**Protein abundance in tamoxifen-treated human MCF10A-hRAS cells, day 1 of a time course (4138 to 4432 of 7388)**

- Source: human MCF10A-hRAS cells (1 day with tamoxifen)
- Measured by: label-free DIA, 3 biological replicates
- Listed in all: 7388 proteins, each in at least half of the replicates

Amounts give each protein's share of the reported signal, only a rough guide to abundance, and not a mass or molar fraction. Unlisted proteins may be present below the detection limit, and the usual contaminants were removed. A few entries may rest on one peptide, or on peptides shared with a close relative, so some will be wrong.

4138. NUDT1 (Oxidized purine nucleoside triphosphate hydrolase) [P36639]: 8.7 ppm
4139. SMAP1 (Stromal membrane-associated protein 1) [Q8IYB5]: 8.7 ppm
4140. FXN (Frataxin, mitochondrial) [Q16595]: 8.7 ppm
4141. QSOX1 (Sulfhydryl oxidase 1) [O00391]: 8.7 ppm
4142. EEF1AKMT4 (EEF1A lysine methyltransferase 4) [P0DPD7]: 8.7 ppm
4143. WIZ (Protein Wiz) [A0A669KAV7]: 8.6 ppm
4144. DNLZ (DNL-type zinc finger protein) [Q5SXM8]: 8.6 ppm
4145. AP1S3 (AP-1 complex subunit sigma-3) [Q96PC3]: 8.6 ppm
4146. SURF2 (Surfeit locus protein 2) [Q15527]: 8.6 ppm
4147. SNAPIN (SNARE-associated protein Snapin) [O95295]: 8.6 ppm
4148. PATL1 (Protein PAT1 homolog 1) [Q86TB9]: 8.6 ppm
4149. NMNAT1 (Nicotinamide/nicotinic acid mononucleotide adenylyltransferase 1) [Q9HAN9]: 8.6 ppm
4150. BRD2 (Bromodomain-containing protein 2) [P25440]: 8.6 ppm
4151. CYTH3/CYTH2 (Cytohesin-3) [O43739]: 8.6 ppm
4152. BCL10 (B-cell lymphoma/leukemia 10) [O95999]: 8.6 ppm
4153. ARHGAP5 (Rho GTPase-activating protein 5) [Q13017]: 8.6 ppm
4154. ZC3HC1 (Zinc finger C3HC-type protein 1) [Q86WB0]: 8.6 ppm
4155. SCOC (Short coiled-coil protein) [Q9UIL1]: 8.6 ppm
4156. PIK3R1 (Phosphatidylinositol 3-kinase regulatory subunit alpha) [P27986]: 8.6 ppm
4157. NACC1 (Nucleus accumbens-associated protein 1) [Q96RE7]: 8.5 ppm
4158. ULK1 (Serine/threonine-protein kinase ULK1) [O75385]: 8.5 ppm
4159. TRAPPC12 (Trafficking protein particle complex subunit 12) [Q8WVT3]: 8.5 ppm
4160. KLC4 (Kinesin light chain 4) [Q9NSK0]: 8.5 ppm
4161. ABCB10 (ATP-binding cassette sub-family B member 10, mitochondrial) [Q9NRK6]: 8.5 ppm
4162. TCP11L1 (T-complex protein 11-like protein 1) [Q9NUJ3]: 8.5 ppm
4163. RPP38 (Ribonuclease P protein subunit p38) [P78345]: 8.5 ppm
4164. CAV2 (Caveolin-2) [P51636]: 8.5 ppm
4165. NUDT12 (NAD-capped RNA hydrolase NUDT12) [Q9BQG2]: 8.5 ppm
4166. CNNM4 (Metal transporter CNNM4) [Q6P4Q7]: 8.5 ppm
4167. ANKS1A (Ankyrin repeat and SAM domain-containing protein 1A) [Q92625]: 8.5 ppm
4168. CHID1 (Chitinase domain-containing protein 1) [Q9BWS9]: 8.5 ppm
4169. TCEAL4 (Transcription elongation factor A protein-like 4) [Q96EI5]: 8.4 ppm
4170. WARS2 (Tryptophan--tRNA ligase, mitochondrial) [Q9UGM6]: 8.4 ppm
4171. DEGS1 (Sphingolipid delta(4)-desaturase DES1) [O15121]: 8.4 ppm
4172. GFPT2 (Glutamine--fructose-6-phosphate aminotransferase [isomerizing] 2) [O94808]: 8.4 ppm
4173. BACC1 (BPTF-associated chromatin complex component 1) [Q8IXM2]: 8.4 ppm
4174. RNF14 (E3 ubiquitin-protein ligase RNF14) [Q9UBS8]: 8.4 ppm
4175. TFDP1 (Transcription factor Dp-1) [Q14186]: 8.4 ppm
4176. TTF2 (Transcription termination factor 2) [Q9UNY4]: 8.4 ppm
4177. EPHX2 (Bifunctional epoxide hydrolase 2) [P34913]: 8.4 ppm
4178. RBBP9 (Serine hydrolase RBBP9) [O75884]: 8.4 ppm
4179. RPS19BP1 (Active regulator of SIRT1) [Q86WX3]: 8.4 ppm
4180. ORMDL2 (ORM1-like protein 2) [Q53FV1]: 8.4 ppm
4181. PM20D2 (Xaa-Arg dipeptidase) [Q8IYS1]: 8.4 ppm
4182. MICAL2 ([F-actin]-monooxygenase MICAL2) [O94851]: 8.4 ppm
4183. H1-1 (Histone H1.1) [Q02539]: 8.4 ppm
4184. ST3GAL4 (CMP-N-acetylneuraminate-beta-galactosamide-alpha-2,3-sialyltransferase 4) [Q11206]: 8.3 ppm
4185. LANCL2 (LanC-like protein 2) [Q9NS86]: 8.3 ppm
4186. DAGLB (Diacylglycerol lipase-beta) [Q8NCG7]: 8.3 ppm
4187. SDE2 (Splicing regulator SDE2) [Q6IQ49]: 8.3 ppm
4188. HGD (Homogentisate 1,2-dioxygenase) [Q93099]: 8.3 ppm
4189. SMARCD1 (SWI/SNF-related matrix-associated actin-dependent regulator of chromatin subfamily D member 1) [Q96GM5]: 8.3 ppm
4190. QNG1 (Queuosine 5'-phosphate N-glycosylase/hydrolase) [Q5T6V5]: 8.3 ppm
4191. CNOT7 (CCR4-NOT transcription complex subunit 7) [Q9UIV1]: 8.3 ppm
4192. NFIB (Nuclear factor 1) [A0A1B0GU97]: 8.3 ppm
4193. NCS1 (Neuronal calcium sensor 1) [P62166]: 8.3 ppm
4194. CXXC1 (CXXC-type zinc finger protein 1) [Q9P0U4]: 8.2 ppm
4195. SRBD1 (S1 RNA-binding domain-containing protein 1) [Q8N5C6]: 8.2 ppm
4196. DBR1 (Lariat debranching enzyme) [Q9UK59]: 8.2 ppm
4197. CMTM6 (CKLF-like MARVEL transmembrane domain-containing protein 6) [Q9NX76]: 8.2 ppm
4198. COMMD5 (COMM domain-containing protein 5) [Q9GZQ3]: 8.2 ppm
4199. PCYOX1L (Prenylcysteine oxidase 1-like) [Q8NBM8]: 8.2 ppm
4200. FBXO3 (F-box only protein 3) [Q9UK99]: 8.2 ppm
4201. SENP1 (Sentrin-specific protease 1) [Q9P0U3]: 8.2 ppm
4202. ZBTB7B (Zinc finger and BTB domain-containing protein 7B) [O15156]: 8.2 ppm
4203. LMAN2L (VIP36-like protein) [Q9H0V9]: 8.2 ppm
4204. RIPOR1 (Rho family-interacting cell polarization regulator 1) [Q6ZS17]: 8.2 ppm
4205. PRPF38A (Pre-mRNA-splicing factor 38A) [Q8NAV1]: 8.2 ppm
4206. POLE4 (DNA polymerase epsilon subunit 4) [Q9NR33]: 8.2 ppm
4207. HPS6 (BLOC-2 complex member HPS6) [Q86YV9]: 8.2 ppm
4208. XRCC3 (DNA repair protein XRCC3) [O43542]: 8.2 ppm
4209. GSDMC (Gasdermin-C) [Q9BYG8]: 8.2 ppm
4210. DIAPH2 (Protein diaphanous homolog 2) [O60879]: 8.2 ppm
4211. GATB (Glutamyl-tRNA(Gln) amidotransferase subunit B, mitochondrial) [O75879]: 8.2 ppm
4212. TOMM20 (Mitochondrial import receptor subunit TOM20 homolog) [Q15388]: 8.2 ppm
4213. MTA3 (Metastasis-associated protein MTA3) [Q9BTC8]: 8.1 ppm
4214. YIF1A (Protein YIF1A) [O95070]: 8.1 ppm
4215. ECD (Protein ecdysoneless homolog) [O95905]: 8.1 ppm
4216. ISG20L2 (Interferon-stimulated 20 kDa exonuclease-like 2) [Q9H9L3]: 8.1 ppm
4217. GCSH (Glycine cleavage system H protein, mitochondrial) [P23434]: 8.1 ppm
4218. SPG21 (Maspardin) [Q9NZD8]: 8.1 ppm
4219. GEMIN8 (Gem-associated protein 8) [Q9NWZ8]: 8.1 ppm
4220. UBXN4 (UBX domain-containing protein 4) [Q92575]: 8.1 ppm
4221. OAS3 (2'-5'-oligoadenylate synthase 3) [Q9Y6K5]: 8.1 ppm
4222. SDR39U1 (Epimerase family protein SDR39U1) [Q9NRG7]: 8.1 ppm
4223. PIK3R2 (Phosphatidylinositol 3-kinase regulatory subunit beta) [O00459]: 8.1 ppm
4224. SDSL (Serine dehydratase-like) [Q96GA7]: 8.1 ppm
4225. TRIR (Telomerase RNA component interacting RNase) [Q9BQ61]: 8.1 ppm
4226. NUB1 (NEDD8 ultimate buster 1) [Q9Y5A7]: 8.1 ppm
4227. CD70 (CD70 antigen) [P32970]: 8.1 ppm
4228. CPTP (Ceramide-1-phosphate transfer protein) [Q5TA50]: 8.1 ppm
4229. ISOC2 (Isochorismatase domain-containing protein 2) [Q96AB3]: 8.1 ppm
4230. CUL7 (Cullin-7) [Q14999]: 8 ppm
4231. IFT25 (Intraflagellar transport protein 25 homolog) [Q9Y547]: 8 ppm
4232. ANKRD50 (Ankyrin repeat domain-containing protein 50) [Q9ULJ7]: 8 ppm
4233. RPF1 (Ribosome production factor 1) [Q9H9Y2]: 8 ppm
4234. LAMTOR2 (Ragulator complex protein LAMTOR2) [Q9Y2Q5]: 8 ppm
4235. TAGLN (Transgelin) [Q01995]: 8 ppm
4236. GTF2H1 (General transcription factor IIH subunit 1) [P32780]: 8 ppm
4237. GOLPH3L (Golgi phosphoprotein 3-like) [Q9H4A5]: 8 ppm
4238. MIDEAS (Mitotic deacetylase-associated SANT domain protein) [A0A1C7CYX1]: 8 ppm
4239. SRCAP (Helicase SRCAP) [Q6ZRS2]: 8 ppm
4240. LDLRAP1 (Low density lipoprotein receptor adapter protein 1) [Q5SW96]: 8 ppm
4241. LYRM4 (LYR motif-containing protein 4) [Q9HD34]: 8 ppm
4242. RWDD1 (RWD domain-containing protein 1) [Q9H446]: 8 ppm
4243. ARHGAP12 (Rho GTPase-activating protein 12) [Q8IWW6]: 8 ppm
4244. HMGCL (Hydroxymethylglutaryl-CoA lyase, mitochondrial) [P35914]: 8 ppm
4245. FN3K (Fructosamine-3-kinase) [Q9H479]: 8 ppm, found in 2 of 3
4246. LRCH3 (DISP complex protein LRCH3) [Q96II8]: 8 ppm
4247. SELENOH (Selenoprotein H) [Q8IZQ5]: 8 ppm
4248. WAPL (Wings apart-like protein homolog) [Q7Z5K2]: 8 ppm
4249. NR3C1 (Glucocorticoid receptor) [P04150]: 8 ppm
4250. PIGT (GPI-anchor transamidase component PIGT) [Q969N2]: 8 ppm
4251. DHX32 (Putative pre-mRNA-splicing factor ATP-dependent RNA helicase DHX32) [Q7L7V1]: 8 ppm
4252. IFI16 (Gamma-interferon-inducible protein 16) [Q16666]: 8 ppm
4253. ADA (Adenosine deaminase) [P00813]: 7.9 ppm
4254. STXBP5 (Syntaxin-binding protein 5) [Q5T5C0]: 7.9 ppm
4255. MPDU1 (Mannose-P-dolichol utilization defect 1 protein) [O75352]: 7.9 ppm
4256. HS2ST1 (Heparan sulfate 2-O-sulfotransferase 1) [Q7LGA3]: 7.9 ppm
4257. MKRN2 (E3 ubiquitin-protein ligase makorin-2) [Q9H000]: 7.9 ppm
4258. MED23 (Mediator of RNA polymerase II transcription subunit 23) [Q9ULK4]: 7.9 ppm
4259. TTI2 (TELO2-interacting protein 2) [Q6NXR4]: 7.9 ppm
4260. TBC1D24 (TBC1 domain family member 24) [Q9ULP9]: 7.9 ppm
4261. SPINT2 (Kunitz-type protease inhibitor 2) [O43291]: 7.9 ppm
4262. UBXN6 (UBX domain-containing protein 6) [Q9BZV1]: 7.9 ppm
4263. EED (Polycomb protein EED) [O75530]: 7.9 ppm
4264. FXYD3 (FXYD domain-containing ion transport regulator 3) [Q14802]: 7.9 ppm
4265. CHAC2 (Glutathione-specific gamma-glutamylcyclotransferase 2) [Q8WUX2]: 7.9 ppm
4266. SAMHD1 (Deoxynucleoside triphosphate triphosphohydrolase SAMHD1) [Q9Y3Z3]: 7.9 ppm
4267. CUSTOS (Protein CUSTOS) [Q96C57]: 7.9 ppm
4268. ASH2L (Set1/Ash2 histone methyltransferase complex subunit ASH2) [Q9UBL3]: 7.9 ppm
4269. WDR41 (WD repeat-containing protein 41) [Q9HAD4]: 7.8 ppm
4270. RAP1A (Ras-related protein Rap-1A) [P62834]: 7.8 ppm
4271. OPTN (Optineurin) [Q96CV9]: 7.8 ppm
4272. MORF4L2 (Mortality factor 4-like protein 2) [Q15014]: 7.8 ppm
4273. MED29 (Mediator of RNA polymerase II transcription subunit 29) [Q9NX70]: 7.8 ppm
4274. CHM (Rab proteins geranylgeranyltransferase component A 1) [P24386]: 7.8 ppm
4275. NSD2 (Histone-lysine N-methyltransferase NSD2) [O96028]: 7.8 ppm
4276. S100A9 (Protein S100-A9) [P06702]: 7.8 ppm
4277. NPEPL1 (Probable aminopeptidase NPEPL1) [Q8NDH3]: 7.8 ppm
4278. SCAF1 (Splicing factor, arginine/serine-rich 19) [Q9H7N4]: 7.8 ppm
4279. ZC3H7B (Zinc finger CCCH domain-containing protein 7B) [Q9UGR2]: 7.8 ppm
4280. CYBA (Cytochrome b-245 light chain) [P13498]: 7.8 ppm
4281. HMG20A (High mobility group protein 20A) [Q9NP66]: 7.8 ppm
4282. MTM1 (Myotubularin) [Q13496]: 7.8 ppm
4283. PSEN1 (Presenilin-1) [P49768]: 7.8 ppm
4284. TIMM9 (Mitochondrial import inner membrane translocase subunit Tim9) [Q9Y5J7]: 7.7 ppm
4285. BRI3BP (BRI3-binding protein) [Q8WY22]: 7.7 ppm
4286. FOXRED1 (FAD-dependent oxidoreductase domain-containing protein 1) [Q96CU9]: 7.7 ppm
4287. GNPDA2 (Glucosamine-6-phosphate deaminase 2) [Q8TDQ7]: 7.7 ppm
4288. MMGT1 (ER membrane protein complex subunit 5) [Q8N4V1]: 7.7 ppm
4289. HAPLN1 (Hyaluronan and proteoglycan link protein 1) [P10915]: 7.7 ppm
4290. KLHDC4 (Kelch domain-containing protein 4) [Q8TBB5]: 7.7 ppm
4291. CRYL1 (Lambda-crystallin homolog) [Q9Y2S2]: 7.7 ppm, found in 2 of 3
4292. NCAPG2 (Condensin-2 complex subunit G2) [Q86XI2]: 7.7 ppm
4293. CCDC97 (Coiled-coil domain-containing protein 97) [Q96F63]: 7.7 ppm
4294. ASAP2 (Arf-GAP with SH3 domain, ANK repeat and PH domain-containing protein 2) [O43150]: 7.7 ppm
4295. RNF25 (E3 ubiquitin-protein ligase RNF25) [Q96BH1]: 7.7 ppm
4296. GEMIN7 (Gem-associated protein 7) [Q9H840]: 7.7 ppm
4297. SMG8 (Nonsense-mediated mRNA decay factor SMG8) [Q8ND04]: 7.7 ppm
4298. B3GNT3 (N-acetyllactosaminide beta-1,3-N-acetylglucosaminyltransferase 3) [Q9Y2A9]: 7.6 ppm
4299. S100A8 (Protein S100-A8) [P05109]: 7.6 ppm
4300. HIKESHI (Protein Hikeshi) [Q53FT3]: 7.6 ppm
4301. RIMOC1 (RAB7A-interacting MON1-CCZ1 complex subunit 1) [A6NDU8]: 7.6 ppm
4302. RBFOX2 (RNA binding protein fox-1 homolog 2) [O43251]: 7.6 ppm
4303. SIAE (Sialate O-acetylesterase) [Q9HAT2]: 7.6 ppm
4304. XIAP (E3 ubiquitin-protein ligase XIAP) [P98170]: 7.6 ppm
4305. ISCA2 (Iron-sulfur cluster assembly 2 homolog, mitochondrial) [Q86U28]: 7.6 ppm
4306. TMEM30A (Cell cycle control protein 50A) [Q9NV96]: 7.6 ppm
4307. ATP2A3 (Sarcoplasmic/endoplasmic reticulum calcium ATPase 3) [Q93084]: 7.6 ppm
4308. PHKG2 (Phosphorylase b kinase gamma catalytic chain, liver/testis isoform) [P15735]: 7.6 ppm
4309. KLF5 (Krueppel-like factor 5) [Q13887]: 7.6 ppm
4310. NCKIPSD (NCK-interacting protein with SH3 domain) [Q9NZQ3]: 7.6 ppm
4311. IRS1 (Insulin receptor substrate 1) [P35568]: 7.6 ppm
4312. RTN4IP1 (NAD(P)H oxidoreductase RTN4IP1, mitochondrial) [Q8WWV3]: 7.5 ppm
4313. TOX4 (TOX high mobility group box family member 4) [O94842]: 7.5 ppm
4314. STK11IP (Serine/threonine-protein kinase 11-interacting protein) [Q8N1F8]: 7.5 ppm
4315. ANKRD13A (Ankyrin repeat domain-containing protein 13A) [Q8IZ07]: 7.5 ppm
4316. MCRS1 (Microspherule protein 1) [Q96EZ8]: 7.5 ppm
4317. SLC20A2 (Sodium-dependent phosphate transporter 2) [Q08357]: 7.5 ppm
4318. SHKBP1 (SH3KBP1-binding protein 1) [Q8TBC3]: 7.5 ppm
4319. ADGRV1 (Adhesion G-protein coupled receptor V1) [Q8WXG9]: 7.5 ppm
4320. FNDC3B (Fibronectin type III domain-containing protein 3B) [Q53EP0]: 7.5 ppm
4321. PLGRKT (Plasminogen receptor (KT)) [Q9HBL7]: 7.5 ppm
4322. USP32 (Ubiquitin carboxyl-terminal hydrolase 32) [Q8NFA0]: 7.5 ppm
4323. SLC39A14 (Metal cation symporter ZIP14) [Q15043]: 7.5 ppm
4324. APOL2 (Apolipoprotein L2) [Q9BQE5]: 7.5 ppm
4325. POLR2D (DNA-directed RNA polymerase II subunit RPB4) [O15514]: 7.5 ppm
4326. POGLUT1 (Protein O-glucosyltransferase 1) [Q8NBL1]: 7.5 ppm
4327. ERGIC2 (Endoplasmic reticulum-Golgi intermediate compartment protein 2) [Q96RQ1]: 7.5 ppm
4328. MAEA (E3 ubiquitin-protein transferase MAEA) [Q7L5Y9]: 7.5 ppm
4329. PARP14 (Protein mono-ADP-ribosyltransferase PARP14) [Q460N5]: 7.5 ppm
4330. ABCB8 (Mitochondrial potassium channel ATP-binding subunit) [Q9NUT2]: 7.5 ppm
4331. CPNE2 (Copine-2) [Q96FN4]: 7.4 ppm
4332. PPP2R5A (Serine/threonine-protein phosphatase 2A 56 kDa regulatory subunit alpha isoform) [Q15172]: 7.4 ppm
4333. GPR89A/GPR89B (Golgi pH regulator A) [B7ZAQ6]: 7.4 ppm
4334. PDRG1 (p53 and DNA damage-regulated protein 1) [Q9NUG6]: 7.4 ppm
4335. IFRD2 (Interferon-related developmental regulator 2) [Q12894]: 7.4 ppm
4336. NCOA4 (Nuclear receptor coactivator 4) [Q13772]: 7.4 ppm
4337. CFAP298 (Cilia- and flagella-associated protein 298) [P57076]: 7.4 ppm
4338. VMP1 (Vacuole membrane protein 1) [Q96GC9]: 7.4 ppm
4339. YIPF4 (Protein YIPF4) [Q9BSR8]: 7.4 ppm
4340. DUS1L (tRNA-dihydrouridine(16/17) synthase [NAD(P)(+)]-like) [Q6P1R4]: 7.4 ppm
4341. PHF14 (PHD finger protein 14) [O94880]: 7.4 ppm
4342. ZDHHC5 (Palmitoyltransferase ZDHHC5) [Q9C0B5]: 7.4 ppm
4343. ATG2A (Autophagy-related protein 2 homolog A) [Q2TAZ0]: 7.4 ppm
4344. POLR2K (DNA-directed RNA polymerases I, II, and III subunit RPABC4) [P53803]: 7.4 ppm
4345. ARMC9 (LisH domain-containing protein ARMC9) [Q7Z3E5]: 7.4 ppm
4346. COIL (Coilin) [P38432]: 7.4 ppm
4347. TNFAIP8 (Tumor necrosis factor alpha-induced protein 8) [O95379]: 7.4 ppm
4348. MAP1LC3B2/MAP1LC3B (Microtubule-associated protein 1 light chain 3 beta 2) [A6NCE7]: 7.4 ppm
4349. RAB12 (Ras-related protein Rab-12) [Q6IQ22]: 7.4 ppm
4350. SLC12A7 (Solute carrier family 12 member 7) [Q9Y666]: 7.4 ppm
4351. ATXN7L3B (Ataxin-7-like protein 3B) [Q96GX2]: 7.4 ppm
4352. C9orf78 (Splicing factor C9orf78) [Q9NZ63]: 7.4 ppm
4353. MYCBP2 (E3 ubiquitin-protein ligase MYCBP2) [O75592]: 7.3 ppm
4354. GSDMD (Gasdermin-D) [P57764]: 7.3 ppm
4355. FADD (FAS-associated death domain protein) [Q13158]: 7.3 ppm
4356. TOP1MT (DNA topoisomerase I, mitochondrial) [Q969P6]: 7.3 ppm
4357. AKAP17A (A-kinase anchor protein 17A) [Q02040]: 7.3 ppm
4358. TSC22D2 (TSC22 domain family protein 2) [O75157]: 7.3 ppm
4359. UXS1 (UDP-glucuronic acid decarboxylase 1) [Q8NBZ7]: 7.3 ppm
4360. MAP4K5 (Mitogen-activated protein kinase kinase kinase kinase 5) [Q9Y4K4]: 7.3 ppm
4361. CDC42EP4 (Cdc42 effector protein 4) [Q9H3Q1]: 7.3 ppm
4362. LRAT (Lecithin retinol acyltransferase) [O95237]: 7.3 ppm
4363. CYB5R4 (Cytochrome b5 reductase 4) [Q7L1T6]: 7.3 ppm
4364. DDX19B (ATP-dependent RNA helicase DDX19B) [Q9UMR2]: 7.3 ppm
4365. SCCPDH (Saccharopine dehydrogenase-like oxidoreductase) [Q8NBX0]: 7.3 ppm
4366. CNOT10 (CCR4-NOT transcription complex subunit 10) [Q9H9A5]: 7.3 ppm
4367. RBM7 (RNA-binding protein 7) [F5GXV8]: 7.3 ppm
4368. UHRF1 (E3 ubiquitin-protein ligase UHRF1) [Q96T88]: 7.3 ppm
4369. SNRNP27 (U4/U6.U5 small nuclear ribonucleoprotein 27 kDa protein) [Q8WVK2]: 7.3 ppm
4370. RXRA (Retinoic acid receptor RXR-alpha) [P19793]: 7.3 ppm
4371. RPL37 (Large ribosomal subunit protein eL37) [P61927]: 7.3 ppm
4372. WASHC3 (WASH complex subunit 3) [Q9Y3C0]: 7.3 ppm
4373. DNAAF10 (Dynein axonemal assembly factor 10) [Q96MX6]: 7.3 ppm
4374. SIRT2 (NAD-dependent protein deacetylase sirtuin-2) [Q8IXJ6]: 7.2 ppm
4375. RAB5IF (GEL complex subunit OPTI) [Q9BUV8]: 7.2 ppm
4376. RBM15B (Putative RNA-binding protein 15B) [Q8NDT2]: 7.2 ppm
4377. AAMDC (Mth938 domain-containing protein) [Q9H7C9]: 7.2 ppm
4378. APBB2 (Amyloid beta precursor protein binding family B member 2) [Q92870]: 7.2 ppm
4379. NOM1 (Nucleolar MIF4G domain-containing protein 1) [Q5C9Z4]: 7.2 ppm
4380. WDR13 (WD repeat-containing protein 13) [Q9H1Z4]: 7.2 ppm
4381. CASP6 (Caspase-6) [P55212]: 7.2 ppm
4382. HEATR5B (HEAT repeat-containing protein 5B) [Q9P2D3]: 7.2 ppm
4383. POM121C (Nuclear envelope pore membrane protein POM 121C) [A8CG34]: 7.2 ppm
4384. SCLT1 (Sodium channel and clathrin linker 1) [Q96NL6]: 7.2 ppm
4385. RBBP5 (Retinoblastoma-binding protein 5) [Q15291]: 7.2 ppm
4386. FTL (Ferritin light chain) [P02792]: 7.2 ppm
4387. UQCC1 (Ubiquinol-cytochrome c reductase complex assembly factor 1) [Q9NVA1]: 7.2 ppm
4388. PFKFB2 (6-phosphofructo-2-kinase/fructose-2,6-bisphosphatase 2) [O60825]: 7.2 ppm
4389. RPP25L (Ribonuclease P protein subunit p25-like protein) [Q8N5L8]: 7.2 ppm
4390. STK17A (Serine/threonine-protein kinase 17A) [Q9UEE5]: 7.2 ppm
4391. SPNS1 (Protein spinster homolog 1) [Q9H2V7]: 7.2 ppm
4392. LIMS1 (LIM and senescent cell antigen-like-containing domain protein 1) [P48059]: 7.1 ppm
4393. MLH1 (DNA mismatch repair protein Mlh1) [P40692]: 7.1 ppm
4394. TUBGCP4 (Gamma-tubulin complex component 4) [Q9UGJ1]: 7.1 ppm
4395. COMMD4 (COMM domain-containing protein 4) [Q9H0A8]: 7.1 ppm
4396. CRYZL1 (Quinone oxidoreductase-like protein 1) [O95825]: 7.1 ppm
4397. VMA21 (Vacuolar ATPase assembly integral membrane protein VMA21) [Q3ZAQ7]: 7.1 ppm
4398. TAP2 (Antigen peptide transporter 2) [Q03519]: 7.1 ppm
4399. ERI1 (3'-5' exoribonuclease 1) [Q8IV48]: 7.1 ppm
4400. TSC2 (Tuberin) [P49815]: 7.1 ppm
4401. MRPL10 (Large ribosomal subunit protein uL10m) [Q7Z7H8]: 7.1 ppm
4402. ARHGEF5 (Rho guanine nucleotide exchange factor 5) [Q12774]: 7.1 ppm
4403. MARS2 (Methionine--tRNA ligase, mitochondrial) [Q96GW9]: 7.1 ppm
4404. SYNGR2 (Synaptogyrin-2) [O43760]: 7.1 ppm
4405. NDUFAF1 (Complex I intermediate-associated protein 30, mitochondrial) [Q9Y375]: 7 ppm
4406. ZGPAT (Zinc finger CCCH-type with G patch domain-containing protein) [Q8N5A5]: 7 ppm
4407. SEC11C (Signal peptidase complex catalytic subunit SEC11C) [Q9BY50]: 7 ppm
4408. BSDC1 (BSD domain-containing protein 1) [Q9NW68]: 7 ppm
4409. TMEM160 (Transmembrane protein 160) [Q9NX00]: 7 ppm
4410. DCTN6 (Dynactin subunit 6) [O00399]: 7 ppm
4411. PHC2 (Polyhomeotic-like protein 2) [Q8IXK0]: 7 ppm
4412. FUT5/FUT3/FUT6 (4-galactosyl-N-acetylglucosaminide 3-alpha-L-fucosyltransferase FUT5) [Q11128]: 7 ppm
4413. TMEM192 (Transmembrane protein 192) [Q8IY95]: 7 ppm
4414. KNTC1 (Kinetochore-associated protein 1) [P50748]: 7 ppm
4415. DDX55 (ATP-dependent RNA helicase DDX55) [Q8NHQ9]: 7 ppm
4416. CWC22 (Pre-mRNA-splicing factor CWC22 homolog) [Q9HCG8]: 7 ppm
4417. PPIP5K2 (Inositol hexakisphosphate and diphosphoinositol-pentakisphosphate kinase 2) [O43314]: 7 ppm
4418. RYBP (RING1 and YY1-binding protein) [Q8N488]: 7 ppm
4419. COX7C (Cytochrome c oxidase subunit 7C, mitochondrial) [P15954]: 7 ppm
4420. BAK1 (Bcl-2 homologous antagonist/killer) [Q16611]: 6.9 ppm
4421. ZNHIT2 (Zinc finger HIT domain-containing protein 2) [Q9UHR6]: 6.9 ppm
4422. RFC1 (Replication factor C subunit 1) [P35251]: 6.9 ppm
4423. FAM241A (Uncharacterized protein FAM241A) [Q8N8J7]: 6.9 ppm
4424. ZNF668 (Zinc finger protein 668) [Q96K58]: 6.9 ppm
4425. ZNF346 (Zinc finger protein 346) [Q9UL40]: 6.9 ppm
4426. PKP4 (Plakophilin-4) [Q99569]: 6.9 ppm
4427. EFNB1 (Ephrin-B1) [P98172]: 6.9 ppm
4428. PIGO (GPI ethanolamine phosphate transferase 3, catalytic subunit) [Q8TEQ8]: 6.9 ppm
4429. ATPAF1 (ATP synthase mitochondrial F1 complex assembly factor 1) [Q5TC12]: 6.9 ppm
4430. POLR3E (DNA-directed RNA polymerase III subunit RPC5) [Q9NVU0]: 6.9 ppm
4431. NEDD1 (Protein NEDD1) [Q8NHV4]: 6.9 ppm
4432. CBX1 (Chromobox protein homolog 1) [P83916]: 6.9 ppm